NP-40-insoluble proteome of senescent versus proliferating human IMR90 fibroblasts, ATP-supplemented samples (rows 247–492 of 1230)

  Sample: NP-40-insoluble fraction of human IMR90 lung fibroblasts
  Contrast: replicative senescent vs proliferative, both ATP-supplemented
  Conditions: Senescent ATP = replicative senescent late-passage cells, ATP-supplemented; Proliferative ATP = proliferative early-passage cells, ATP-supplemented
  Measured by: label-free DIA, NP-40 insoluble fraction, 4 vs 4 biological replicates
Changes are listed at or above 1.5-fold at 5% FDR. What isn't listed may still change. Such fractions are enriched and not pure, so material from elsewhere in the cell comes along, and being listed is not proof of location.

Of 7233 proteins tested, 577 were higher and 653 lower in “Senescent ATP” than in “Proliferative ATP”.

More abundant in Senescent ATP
  CAST; 2.1-fold, 4/4 agree
  TMT1A; 2.1-fold, 4/4 agree
  MT-ND4; 2.1-fold, 4/4 agree
  NDUFB8; 2.1-fold, 4/4 agree
  MGST3; 2.1-fold, 4/4 agree
  LIPA; 2.1-fold, 4/4 agree
  NDUFB10; 2.1-fold, 4/4 agree
  LTBP1; 2.1-fold, 4/4 agree
  VDAC3; 2.1-fold, 4/4 agree
  LAMB1; 2.1-fold, 4/4 agree
  CKB; 2.1-fold, 4/4 agree
  HGSNAT; 2.1-fold, 4/4 agree
  CTSA; 2.1-fold, 4/4 agree
  COL6A2; 2.1-fold, 4/4 agree
  TPP1; 2.1-fold, 4/4 agree
  RDH10; 2.1-fold, 4/4 agree
  ALDH6A1; 2-fold, 4/4 agree
  RGL1; 2-fold, 4/4 agree
  HSPA4L; 2-fold, 4/4 agree
  MT-ND5; 2-fold, 4/4 agree
  RRM2B; 2-fold, 4/4 agree
  NDUFS5; 2-fold, 4/4 agree
  AKR1C2; 2-fold, 4/4 agree
  COX5B; 2-fold, 4/4 agree
  NDUFB7; 2-fold, 4/4 agree
  PPA2; 2-fold, 4/4 agree
  NUDT18; 2-fold, 4/4 agree
  IFIT2; 2-fold, 4/4 agree
  HTRA1; 2-fold, 4/4 agree
  OGDH; 2-fold, 4/4 agree
  FDXR; 2-fold, 4/4 agree
  GRPEL1; 2-fold, 4/4 agree
  LRPAP1; 2-fold, 4/4 agree
  PCYOX1; 2-fold, 4/4 agree
  ARHGAP6; 2-fold, 4/4 agree
  ALDH5A1; 2-fold, 4/4 agree
  STARD5; 2-fold, 4/4 agree
  CTSB; 2-fold, 4/4 agree
  HM13; 2-fold, 4/4 agree
  PEX11B; 2-fold, 4/4 agree
  CMBL; 2-fold, 4/4 agree
  HSD17B10; 2-fold, 4/4 agree
  PPIC; 2-fold, 4/4 agree
  NDUFB9; 2-fold, 4/4 agree
  GPX4; 2-fold, 4/4 agree
  MT-CO3; 2-fold, 4/4 agree
  ABHD4; 2-fold, 4/4 agree
  NCEH1; 1.9-fold, 4/4 agree
  ENDOG; 1.9-fold, 4/4 agree
  PRDX5; 1.9-fold, 4/4 agree
  GALNT5; 1.9-fold, 4/4 agree
  CCND1; 1.9-fold, 4/4 agree
  ATP5PB; 1.9-fold, 4/4 agree
  CRABP2; 1.9-fold, 4/4 agree
  NDRG1; 1.9-fold, 4/4 agree
  PRDX4; 1.9-fold, 4/4 agree
  GRK5; 1.9-fold, 4/4 agree
  CYP27A1; 1.9-fold, 4/4 agree
  PLCB4; 1.9-fold, 4/4 agree
  PDCD4; 1.9-fold, 4/4 agree
  MT-ND1; 1.9-fold, 4/4 agree
  TRIM22; 1.9-fold, 4/4 agree
  ABCA1; 1.9-fold, 4/4 agree
  TMEM14C; 1.9-fold, 4/4 agree
  SUMF2; 1.9-fold, 4/4 agree
  CYFIP2; 1.9-fold, 4/4 agree
  GAA; 1.9-fold, 4/4 agree
  PDP1; 1.9-fold, 4/4 agree
  ATP5PO; 1.9-fold, 4/4 agree
  IVD; 1.9-fold, 4/4 agree
  MTCH2; 1.9-fold, 4/4 agree
  LMOD1; 1.9-fold, 4/4 agree
  LAMTOR3; 1.9-fold, 4/4 agree
  NDUFB4; 1.9-fold, 4/4 agree
  SAMD9L; 1.9-fold, 4/4 agree
  GAB2; 1.9-fold, 4/4 agree
  ALG6; 1.9-fold, 4/4 agree
  LAMC1; 1.9-fold, 4/4 agree
  TOR1A; 1.9-fold, 4/4 agree
  ACOT9; 1.9-fold, 4/4 agree
  FKBP9; 1.9-fold, 4/4 agree
  TMEM53; 1.9-fold, 4/4 agree
  C6orf136; 1.9-fold, 4/4 agree
  NDUFC2; 1.9-fold, 4/4 agree
  MT-ATP6; 1.9-fold, 4/4 agree
  TIGAR; 1.9-fold, 4/4 agree
  GSTZ1; 1.9-fold, 4/4 agree
  NDUFV2; 1.9-fold, 4/4 agree
  NDUFA13; 1.9-fold, 4/4 agree
  NADK2; 1.9-fold, 4/4 agree
  ACAD11; 1.9-fold, 4/4 agree
  HINT3; 1.9-fold, 4/4 agree
  LAMA1; 1.9-fold, 4/4 agree
  SCCPDH; 1.9-fold, 4/4 agree
  NDUFA11; 1.9-fold, 4/4 agree
  NDUFB3; 1.9-fold, 4/4 agree
  GOT2; 1.9-fold, 4/4 agree
  PARD6G; 1.8-fold, 4/4 agree
  LACTB; 1.8-fold, 4/4 agree
  ECI1; 1.8-fold, 4/4 agree
  PAG1; 1.8-fold, 4/4 agree
  RILPL1; 1.8-fold, 4/4 agree
  TAPBP; 1.8-fold, 4/4 agree
  PSAP; 1.8-fold, 4/4 agree
  GPX1; 1.8-fold, 4/4 agree
  RGS20; 1.8-fold, 4/4 agree
  SDR39U1; 1.8-fold, 4/4 agree
  NDUFB11; 1.8-fold, 4/4 agree
  TSPO; 1.8-fold, 4/4 agree
  MAPK3; 1.8-fold, 4/4 agree
  PAK1; 1.8-fold, 4/4 agree
  CRYBG1; 1.8-fold, 4/4 agree
  SELENBP1; 1.8-fold, 4/4 agree
  DECR2; 1.8-fold, 4/4 agree
  GLB1; 1.8-fold, 4/4 agree
  NSDHL; 1.8-fold, 4/4 agree
  NDUFAF2; 1.8-fold, 4/4 agree
  LPCAT3; 1.8-fold, 4/4 agree
  PGAM1; 1.8-fold, 4/4 agree
  LPXN; 1.8-fold, 4/4 agree
  NME4; 1.8-fold, 4/4 agree
  HSPA1L; 1.8-fold, 3/3 agree
  CYB5B; 1.8-fold, 4/4 agree

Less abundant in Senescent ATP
  PLK1; 2.6-fold, 4/4 agree
  MCM3; 2.6-fold, 4/4 agree
  KIF18A; 2.6-fold, 4/4 agree
  RBL1; 2.5-fold, 4/4 agree
  PARP2; 2.5-fold, 4/4 agree
  CHAF1B; 2.5-fold, 4/4 agree
  SKA1; 2.5-fold, 2/2 agree
  DSP; 2.5-fold, 4/4 agree
  AURKB; 2.5-fold, 4/4 agree
  TK1; 2.5-fold, 4/4 agree
  GINS3; 2.5-fold, 3/3 agree
  UBE2T; 2.5-fold, 4/4 agree
  MCM2; 2.5-fold, 4/4 agree
  BUB1B; 2.5-fold, 4/4 agree
  CGAS; 2.5-fold, 2/2 agree
  PPP1R13L; 2.5-fold, 4/4 agree
  PKMYT1; 2.5-fold, 4/4 agree
  HOXA5; 2.5-fold, 4/4 agree
  NRF1; 2.5-fold, 4/4 agree
  MCM10; 2.4-fold, 2/2 agree
  SOCS5; 2.4-fold, 4/4 agree
  JADE1; 2.4-fold, 4/4 agree
  ZNF827; 2.4-fold, 2/2 agree
  MCM6; 2.4-fold, 4/4 agree
  DNMT1; 2.4-fold, 4/4 agree
  DIAPH3; 2.4-fold, 4/4 agree
  CDC25C; 2.4-fold, 4/4 agree
  PRC1; 2.4-fold, 4/4 agree
  TYMS; 2.4-fold, 4/4 agree
  NCAPG; 2.4-fold, 4/4 agree
  KIF20B; 2.4-fold, 4/4 agree
  H1-1; 2.4-fold, 4/4 agree
  SPC25; 2.4-fold, 4/4 agree
  DTL; 2.4-fold, 4/4 agree
  MEX3A; 2.4-fold, 4/4 agree
  CCNB1; 2.4-fold, 4/4 agree
  CHEK1; 2.4-fold, 4/4 agree
  CA12; 2.4-fold, 4/4 agree
  ZCCHC14; 2.4-fold, 4/4 agree
  HAS2; 2.4-fold, 4/4 agree
  NUF2; 2.3-fold, 4/4 agree
  NDC80; 2.3-fold, 4/4 agree
  QSER1; 2.3-fold, 4/4 agree
  MUS81; 2.3-fold, 4/4 agree
  SLC19A1; 2.3-fold, 4/4 agree
  DLGAP5; 2.3-fold, 4/4 agree
  ZNF22; 2.3-fold, 4/4 agree
  ZNF185; 2.3-fold, 4/4 agree
  LIG1; 2.3-fold, 4/4 agree
  FAM111B; 2.3-fold, 2/2 agree
  KIF14; 2.3-fold, 4/4 agree
  TOP2A; 2.3-fold, 4/4 agree
  KIF16B; 2.3-fold, 3/3 agree
  POLA2; 2.3-fold, 4/4 agree
  CHSY3; 2.3-fold, 3/3 agree
  POLD1; 2.3-fold, 4/4 agree
  MET; 2.3-fold, 4/4 agree
  TMPO; 2.3-fold, 4/4 agree
  SYNE2; 2.3-fold, 4/4 agree
  AEN; 2.2-fold, 2/2 agree
  AXL; 2.2-fold, 4/4 agree
  NCAPD2; 2.2-fold, 4/4 agree
  CHTF18; 2.2-fold, 4/4 agree
  ECT2; 2.2-fold, 4/4 agree
  H1-4; 2.2-fold, 4/4 agree
  NCAPH; 2.2-fold, 4/4 agree
  CDK1; 2.2-fold, 4/4 agree
  RIF1; 2.2-fold, 4/4 agree
  CIP2A; 2.2-fold, 4/4 agree
  SHCBP1; 2.2-fold, 4/4 agree
  TSPYL5; 2.2-fold, 4/4 agree
  SMC4; 2.2-fold, 4/4 agree
  OAS3; 2.2-fold, 4/4 agree
  PXK; 2.2-fold, 4/4 agree
  MTFR1; 2.2-fold, 3/3 agree
  SUV39H2; 2.2-fold, 4/4 agree
  ORC1; 2.1-fold, 3/3 agree
  SGO2; 2.1-fold, 2/2 agree
  REST; 2.1-fold, 4/4 agree
  PSRC1; 2.1-fold, 4/4 agree
  RBM4B; 2.1-fold, 4/4 agree
  KIF15; 2.1-fold, 4/4 agree
  LRR1; 2.1-fold, 3/3 agree
  ASF1B; 2.1-fold, 2/2 agree
  CCNB2; 2.1-fold, 4/4 agree
  SPC24; 2.1-fold, 4/4 agree
  HMGCR; 2.1-fold, 4/4 agree
  FZD7; 2.1-fold, 4/4 agree
  CWF19L2; 2.1-fold, 3/3 agree
  POLE; 2.1-fold, 4/4 agree
  IQGAP3; 2.1-fold, 4/4 agree
  POLE2; 2.1-fold, 2/2 agree
  H4C1; 2.1-fold, 4/4 agree
  ORC5; 2.1-fold, 4/4 agree
  CENPU; 2.1-fold, 2/2 agree
  STEAP2; 2.1-fold, 4/4 agree
  CRIM1; 2.1-fold, 4/4 agree
  TEDC1; 2.1-fold, 3/3 agree
  BDKRB1; 2.1-fold, 4/4 agree
  CERK; 2.1-fold, 4/4 agree
  XRCC3; 2-fold, 3/3 agree
  CCDC8; 2-fold, 4/4 agree
  POC1A; 2-fold, 2/2 agree
  APCDD1L; 2-fold, 4/4 agree
  EPPK1; 2-fold, 3/3 agree
  GAS2L3; 2-fold, 4/4 agree
  PATZ1; 2-fold, 4/4 agree
  APLP2; 2-fold, 4/4 agree
  PHETA2; 2-fold, 4/4 agree
  RTTN; 2-fold, 4/4 agree
  SIRT1; 2-fold, 4/4 agree
  LUC7L; 2-fold, 4/4 agree
  MDC1; 2-fold, 4/4 agree
  ZBED1; 2-fold, 4/4 agree
  MLLT10; 2-fold, 4/4 agree
  DHFR; 2-fold, 4/4 agree
  HMGCS1; 2-fold, 4/4 agree
  CTDSPL2; 2-fold, 4/4 agree
  CDH6; 2-fold, 4/4 agree
  BEND3; 2-fold, 4/4 agree
  ANP32E; 2-fold, 4/4 agree
  THBS3; 2-fold, 4/4 agree
  GJC1; 2-fold, 4/4 agree